Title: Small ribosomal subunit protein eS6 (RPS6), Macaca fascicularis [Q4R4K6]

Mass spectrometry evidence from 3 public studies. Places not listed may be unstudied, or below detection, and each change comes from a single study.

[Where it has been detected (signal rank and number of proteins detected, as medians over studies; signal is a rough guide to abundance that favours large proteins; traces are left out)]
liver: rank 880 of 4300 (1 study)
spinal cord: rank 1600 of 5200 (1 study)
cerebral cortex: rank 1700 of 5300 (1 study)

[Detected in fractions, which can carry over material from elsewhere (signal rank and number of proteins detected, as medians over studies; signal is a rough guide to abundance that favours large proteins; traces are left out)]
cerebral cortex, synaptosomes: rank 590 of 7900 (1 study)